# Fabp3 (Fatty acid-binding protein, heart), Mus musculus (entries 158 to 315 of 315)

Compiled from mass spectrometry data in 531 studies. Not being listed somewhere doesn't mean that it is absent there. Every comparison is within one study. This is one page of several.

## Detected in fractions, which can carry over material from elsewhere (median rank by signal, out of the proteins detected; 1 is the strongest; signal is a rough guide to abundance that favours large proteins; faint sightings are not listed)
* blood serum, LDL | #58 of 400 (1 study)
* striatum, extracellular vesicles | #96 of 790 (1 study)
* heart, amyloid fibrils | #61 of 310 (1 study)
* cortical neuron neurites, neurites | #240 of 4500 (1 study)
* cerebellar neurons, axons | #120 of 1100 (1 study)
* skeletal muscle, cytosol | #160 of 1500 (1 study)
* hippocampus, soluble fraction | #160 of 1500 (1 study)
* stem cells, chromatin | #310 of 4300 (1 study)
* heart, mitochondria | #180 of 1300 (9 studies, middle half 150 to 230)
* lung, nuclear extract | #450 of 7400 (1 study)
* kidney, nuclear extract | #470 of 7200 (1 study)
* striatum, synaptic membranes | #270 of 2400 (1 study)
* brain, synaptoneurosomes | #420 of 4300 (1 study)
* brown adipose tissue, mitochondria | #430 of 4300 (1 study)
* frontal cortex, synaptosomes | #390 of 3000 (1 study)
* cerebral cortex, synaptosomes | #580 of 6400 (2 studies, 440 to 720)
* triceps brachii muscle, soluble fraction | #200 of 720 (1 study)
* cortical neuron soma, soma | #580 of 5800 (1 study)
* cortical neurons, axons | #260 of 1100 (1 study)
* cerebral cortex, synaptoneurosomes | #840 of 8600 (1 study)
* brain, extracellular vesicles | #410 of 2100 (3 studies, 290 to 670)
* MH-S cells, extracellular vesicles | #660 of 4300 (1 study)
* skeletal muscle, insoluble fraction | #430 of 1800 (1 study)
* hippocampus, synaptosomes | #720 of 5000 (3 studies, 160 to 850)
* embryonic stem cells, cytosol | #590 of 3300 (1 study)
* striatum, synaptosomes | #940 of 7800 (1 study)
* synaptosomes | #590 of 3000 (1 study)
* brain, membranes | #520 of 2400 (2 studies, 180 to 860)
* heart, decellularized extracellular matrix | #550 of 2600 (1 study)
* cancer-associated fibroblasts, culture medium | #670 of 3400 (1 study)
* embryonic stem cells, nucleus | #770 of 4200 (1 study)
* cortical cultures, culture medium (Mus musculus with Human alphaherpesvirus 1) | #610 of 2600 (1 study)
* brain, synaptic vesicles | #680 of 3100 (1 study)
* embryonic stem cells, chromatin | #1200 of 7900 (1 study)
* hippocampus, P2 membrane fraction | #700 of 2900 (1 study)
* striatum synaptosomes, synaptosomes | #660 of 2500 (1 study)
* liver, membranes | #820 of 3400 (1 study)
* inferior colliculus, synaptosome-enriched P2 fraction | #990 of 4700 (1 study)
* brain microvessels, microvascular fragments | #1800 of 9100 (1 study)

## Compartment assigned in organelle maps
* cytosol | E14TG2a cells

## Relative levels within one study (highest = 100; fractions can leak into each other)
* left ventricle 100, right ventricle 98, right atrium 37, left atrium 33
* heart 100, skeletal muscle 65, kidney 20, telencephalon 18, down to spleen 13
* kidney 100, lung 18
* blastocyst 100, 4-cell embryo 6, morula 5
* muscle-tendon junction 100, skeletal muscle 93, tendon 38
* cultured microglia 100, BV-2 cells 45, microglia 2
* kidney 100, brain 86, liver 15
* heart 100, skeletal muscle 16, kidney 3, brain 2, down to spleen 1
* sciatic nerve 100, dorsal spinal cord 61, dorsal root ganglion 24, paw skin 11
* frontal cortex 100, striatum 76, olfactory bulb 70, hippocampus 64, down to cerebellum 50

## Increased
* trametinib plus nintedanib (3 days) vs untreated, in secreted proteins in concentrated culture supernatant of mouse 9091 pancreatic cancer cells: quantified only in 9091 day 3 (n=3)
* trametinib plus nintedanib (7 days) vs untreated, in secreted proteins in concentrated culture supernatant of mouse 9091 pancreatic cancer cells: quantified only in 9091 day 7 (n=3)
* smooth muscle Srf knockout vs Cre-negative control, both infused with angiotensin II, in whole aorta of Srf-floxed mice treated with tamoxifen: 1.8x (n=6)
* voluntary wheel running vs sedentary, male mice at ZT4, in biceps femoris muscle of young mice: 1.7x (n=3)
* voluntary wheel running vs sedentary, male mice at ZT16, in biceps femoris muscle of young mice: 1.6x (n=3)
* voluntary wheel running vs sedentary, female mice at ZT4, in biceps femoris muscle of young mice: 1.8x (n=3)
* voluntary wheel running vs sedentary, female mice at ZT16, in biceps femoris muscle of young mice: 2.4x (n=3)
* blastocyst vs full-grown oocyte, in blastocysts from C57BL/6J female x PWK/PhJ male mice, cultured in vitro from 8-cell embryos vs full-grown oocytes of C57BL/6J female mice: quantified only in Blastocyst (n=2)
* mTOR inhibitor (2 days) vs normal E4.5, in single pre-implantation mouse embryos: 1.6x (n=5)
* mTOR inhibitor (5 days) vs normal E4.5, in single pre-implantation mouse embryos: 2.1x (n=4)
* 5 days after Trypanosoma brucei brucei infection vs before infection, in haptoglobin-knockout mice, in blood plasma of haptoglobin-knockout mice: 24x (n=4)
* 12 days after Trypanosoma brucei brucei infection vs before infection, in haptoglobin-knockout mice, in blood plasma of haptoglobin-knockout mice: quantified only in Hp-/-, infected (n=3)
* Compound 27 Elovl1 inhibitor (5 days) vs vehicle, in cytoplasmic fraction of bone marrow cells from INR leukemic mice co-cultured with bone marrow endothelial cells: 2.8x (n=3)
* LPS (10 ng/ml, 24 h) vs untreated, in bone marrow-derived macrophages differentiated in vitro with M-CSF from C57BL/6J mice: 1.6x (n=4)
* PGN4.9 nanoadjuvant vs no nanoadjuvant, in IL-4-polarised macrophages, in bone marrow-derived macrophages from C57BL/6 mice differentiated in culture with M-CSF: 6.2x (n=3)
* cold (6 °C) for 3 days vs thermoneutrality (30 °C), in crude mitochondrial fraction from brown adipose tissue of adult mice: 1.7x (n=3)
* cold (6 °C) for 7 days vs thermoneutrality (30 °C), in crude mitochondrial fraction from brown adipose tissue of adult mice: 1.9x (n=3)
* germline Ucp1 knockout vs wild type, in brown adipose tissue of adult mice: 1.5x (n=8)
* high-fat diet vs normal chow diet, in interscapular brown adipose tissue of mice: 1.9x (n=4)
* 12 weeks high-fat diet vs chow diet, in wild type, in brown adipose tissue of mice: 4x (n=4)
* diet-induced obesity (high-fat diet) vs normal chow control, in brown adipose tissue of adult male C57BL/6J mice: 2x (n=6)
* insulin (10 nM, 6 h) vs untreated, in conditioned serum-free medium of differentiated C2C12 myotubes: 1.7x (n=5)
* insulin glargine vs vehicle, in Atm knockout, in cerebellum of adult mice: 1.6x (n=3)
* 8 weeks high-fat diet vs 8 weeks regular chow, in epididymal visceral white adipose tissue of mice: 7.2x (n=5)
* 4 weeks high-fat diet then 4 weeks chow vs 8 weeks regular chow, in epididymal visceral white adipose tissue of mice: 3x (n=5)
* Ctu1 knockout vs control, both with 50 nM rapamycin, in mouse EPP2 pancreatic cancer cells with doxycycline-induced Cas9: 1.5x (n=5)
* Elp3 knockout vs control, both with 50 nM rapamycin, in mouse EPP2 pancreatic cancer cells with doxycycline-induced Cas9: 2x (n=5)
* 50 nM rapamycin (40 h) vs DMSO in Elp3 knockout cells, in mouse EPP2 pancreatic cancer cells with doxycycline-induced Cas9: 1.6x (n=5)
* COX10 knockout vs wild type, in gastrocnemius muscle of adult male mice: 1.7x (n=3)
* medium from Atg7 knockout adipocytes vs medium from wild type adipocytes, both on high-fat diet, in medium conditioned for 24 h by gonadal white adipose tissue adipocytes from high-fat-diet-fed mice: 2.3x (n=4)
* Borcs7 knockout vs vector control, in Hoxb8-derived mouse macrophages: 1.6x (n=8)
* Kdm5b knockout pool vs wild type, in immortalized adult-derived mouse microglial (IMG) cells: 1.9x (n=3)
* LPS (24 h) vs untreated, in wild type cells, in immortalized adult-derived mouse microglial (IMG) cells: 1.9x (n=3)
* Kdm5b knockout pool vs wild type, both with 50 mM ethanol for 24 h, in immortalized adult-derived mouse microglial (IMG) cells: 2.8x (n=3)
* extracellular lipid IVa vs extracellular Kdo2-lipid A (1 ng/mL, 24 h), in immortalized bone-marrow-derived macrophages from mice: 2.3x (n=3)
* 450 mOsm/l medium vs 350 mOsm/l control, both at 37 °C, in quiescent primary lung fibroblasts from mice, grown to confluence in culture: 1.9x (n=2)
* 32 °C vs 37 °C, both in 350 mOsm/l medium, in quiescent primary lung fibroblasts from mice, grown to confluence in culture: 1.3x (n=2)
* Neisseria OMVs (50 µg/mL, 24 h) vs PBS, in mouse macrophages in culture: 5.6x (n=3)
* LPS (100 ng/ml, 24 h) vs untrained, in macrophages differentiated in culture from mouse Hoxb8 progenitors with M-CSF: 8.2x (n=4)
* poly(I:C) (10 µg/ml, 24 h) vs untrained, in macrophages differentiated in culture from mouse Hoxb8 progenitors with M-CSF: 9.1x (n=4)
* Ndufs4 knockout vs non-targeting control, in allograft tumors of mouse melanoma cells grown in C57BL/6 mice: 2.2x (n=4)
* APP NL-G-F knock-in vs wild type, 6 months old, in CD11b-positive microglia isolated from cerebrum of mice: 9.2x (n=3)
* APP NL-G-F knock-in vs wild type, 12 months old, in CD11b-positive microglia isolated from cerebrum of mice: 21x (n=3)
* E15.5 vs E14, in neocortex lysate of CD-1 mice: 3.9x (n=3)
* P0 vs E17, in neocortex lysate of CD-1 mice: 5.1x (n=3)
* Mettl9 knockout vs wild type, in neural stem cells differentiated in culture from mouse E14 embryonic stem cells: 2.3x (n=3)
* beta-cell Vps41 knockout vs floxed control, in pancreatic islets of female mice: 8.4x (n=3)
* beta-cell Atg7 knockout vs littermate control, in islets of Langerhans from young adult mice: 1.4x (n=3)
* voluntary wheel running vs sedentary, female mice at ZT16, in quadriceps muscle of young mice: 2.1x (n=3)
* round spermatids vs late diplotene spermatocytes, in sorted male germ cells from mouse testis: 2.9x (n=3)
* cold (5 °C) vs thermoneutral (30 °C), 3 weeks, in subcutaneous white adipose tissue of male C57BL/6J mice: 13x (n=5)
* Mov10l1 conditional knockout vs littermate control, in testes of adult mice: 2.2x (n=5)
* NHWD870 (4 mg/kg, 3 weeks) vs untreated, in testis of six-week-old male C57 mice: 2.6x (n=3)

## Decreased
* FOXO inhibitor vs none, both under mTOR inhibitor for 5 days, in single pre-implantation mouse embryos: 1.5x (n=4)
* malaria-associated ARDS at 7 days post-infection vs uninfected control, in serum of adult male DBA/2 mice: 2.1x (n=4)
* 10 months vs 1 month old, wild type, in crude synaptic vesicle fraction from brains of mice: 3.2x (n=3)
* Emc3 knockout vs floxed control, in brown adipose tissue of mice: 1.9x (n=3)
* T-cadherin siRNA vs control siRNA, in C2C12 mouse myotubes: 1.6x (n=4)
* sorafenib vs DMSO, in C2C12 mouse myotubes: 3.3x (n=3)
* CYLD-deficient vs wild-type, day 3 of reprogramming, in mouse embryonic fibroblasts and early iPSC colonies during reprogramming with Yamanaka factors: 3.5x (n=3)
* CYLD-deficient vs wild-type, day 4 of reprogramming, in mouse embryonic fibroblasts and early iPSC colonies during reprogramming with Yamanaka factors: 5.8x (n=3)
* CLPP siRNA vs non-targeting control siRNA, in mouse embryonic fibroblasts: 1.5x (n=4)
* 1.5 mM IMT (48 h) vs untreated control, in mouse embryonic fibroblasts: 2x (n=4)
* 24 h of epiblast-like cell induction vs untreated, in mouse embryonic stem cells (E14TG2a) differentiated towards epiblast-like cells: 2.2x (n=4)
* 48 h of epiblast-like cell induction vs untreated, in mouse embryonic stem cells (E14TG2a) differentiated towards epiblast-like cells: 8.8x (n=4)
* 72 h of epiblast-like cell induction vs untreated, in mouse embryonic stem cells (E14TG2a) differentiated towards epiblast-like cells: 11x (n=4)
* serum/LIF steady state vs 2iL ground state, in mouse E14Tg2a embryonic stem cells: 2.2x (n=3)
* epiblast-like stem cells (72 h) vs 2iL ground state, in mouse E14Tg2a embryonic stem cells: 7x (n=3)
* 2iL to serum/LIF for 1 day vs 2iL, in mouse E14Tg2a embryonic stem cells: 2.4x (n=3)
* 2iL to serum/LIF for 3 days vs 2iL, in mouse E14Tg2a embryonic stem cells: 9.8x (n=3)
* epiblast-like cells (48 h differentiation) vs naive embryonic stem cells, both wild type, in epiblast-like cells differentiated for 48 h from mouse J1 embryonic stem cells vs naive mouse J1 embryonic stem cells cultured in 2i/LIF: 13x (n=3)
* 48 h vs 0 h, in mouse embryonic stem cell-derived gastruloids: 4.1x (n=3)
* 72 h vs 0 h, in mouse embryonic stem cell-derived gastruloids: 6.6x (n=3)
* 96 h vs 0 h, in mouse embryonic stem cell-derived gastruloids: 8.5x (n=3)
* 120 h vs 0 h, in mouse embryonic stem cell-derived gastruloids: 13x (n=3)
* Rbm20-R636Q homozygous (DCM) vs wild type, both given PBS, in hearts of mice: 1.5x (n=4)
* Rbm20 P635L knock-in vs wild type, in NP-40 soluble fraction of left ventricles of 14-17 week old mice: 1.3x (n=6)
* Rbm20 R636Q knock-in vs wild type, in NP-40 soluble fraction of left ventricles of 14-17 week old mice: 1.3x (n=6)
* Kras G12D induction (doxycycline 24 h) vs uninduced, in mouse iKras pancreatic ductal adenocarcinoma cells: 5x (n=2)
* extracellular Kdo2-lipid A (1 ng/mL, 24 h) vs untreated, in immortalized bone-marrow-derived macrophages from mice: 1.6x (n=3)
* LPS (24 h) vs untreated, in MARCKS knockout cells, in immortalized mouse macrophages with CRISPR MARCKS knockout: 1.5x (n=3)
* wild-type Citrobacter rodentium infection vs uninfected, in intestinal epithelial cells isolated from the colon of mice: 2.2x (n=2)
* unilateral ureteral obstruction vs sham operation, in kidney of adult mice: 3.3x (n=5)
* HPRT1 DsiRNA lipid nanoparticles vs no lipid nanoparticles, LDLR knockout, in liver of mice: 2.8x (n=3)
* Adh5 knockout vs wild type, both bleomycin-treated, in lung of adult C57BL/6J mice: 1.4x (n=3)
* 14-week-old vs 4-week-old females, in paw skin (dermis and epidermis) of C57BL/6J mice: 2.7x (n=4)
* Pkp2 conditional knockout vs control, in right ventricle of mice: 2x (n=5)
* zygotene vs leptotene spermatocytes, in sorted male germ cells from mouse testis: 1.9x (n=3)
* glutamatergic neuron-specific Fbxo7 knockout vs wild type, in synaptic membrane fraction from striatum of mice: 2.4x (n=3)
* human aromatase overexpression (AROM+) vs wild type, in testis of 11-month-old male mice: 2.6x (n=3)

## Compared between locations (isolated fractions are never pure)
* MDVs vs parental mitochondria, PINK1 wild-type, in Mus musculus brain: 2.9x higher (n=3)
* brain capillary fraction vs whole brain lysate, in Mus musculus: 5.3x lower (n=4)
* isolated brain endothelial cells vs full brain tissue, in Mus musculus: 4.4x lower (n=4)
* cerebellum vs frontal cortex, in Mus musculus: 1.8x lower (n=8)
* dorsal spinal cord vs dorsal root ganglia, in Mus musculus: 2.6x higher (n=6)
* hippocampus vs cerebral cortex, in Mus musculus: 1.5x lower (n=16)
* kidney vs liver, ZT4, in Mus musculus nuclear extract: 94x higher (n=3)
* kidney vs liver, ZT10, in Mus musculus nuclear extract: 5.7x higher (n=3)
* abscess vs cortex, 4 days post infection, in Mus musculus: 4.3x lower (n=3)
* left atrium vs left ventricle, in heart tissue of mice: 3x lower (n=3)
* liver vs brain, in Mus musculus: 5.9x lower (n=2)
* lung vs kidney, in Mus musculus: 6.2x lower (n=3)
* lung vs liver, ZT10, in Mus musculus nuclear extract: 3.4x higher (n=3)
* outer nuclear layer vs photoreceptor segments, in control mice, in Mus musculus: 9.1x higher (n=6)
* right atrium vs right ventricle, in heart tissue of mice: 2.7x lower (n=3)
* epithelial cell-enriched fraction vs whole jejunum tissue, in Mus musculus: 15x lower (n=9)
* tendon vs central muscle, in soleus muscle of mice, dissected into parts: 2.3x lower (n=4)
* tendon vs muscle-tendon junction, in soleus muscle of mice, dissected into parts: 2.7x lower (n=4)